== Serine and arginine rich splicing factor 4 (SRSF4) in Canis lupus [F1PEZ0] ==

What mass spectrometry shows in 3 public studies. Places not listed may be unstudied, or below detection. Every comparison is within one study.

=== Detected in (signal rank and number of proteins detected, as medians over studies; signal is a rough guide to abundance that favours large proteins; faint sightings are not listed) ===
* SI-6 cells (Canis lupus familiaris with Influenza A virus)	rank 520 of 1300 (1 study)
* MDCK cells (Canis lupus familiaris with Influenza A virus)	rank 610 of 1300 (1 study)
* endothelial colony-forming cells	rank 2300 of 7200 (1 study)

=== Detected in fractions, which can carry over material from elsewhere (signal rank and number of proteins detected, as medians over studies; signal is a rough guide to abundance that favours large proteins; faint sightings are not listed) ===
* distal colon, mucus	rank 970 of 3600 (1 study)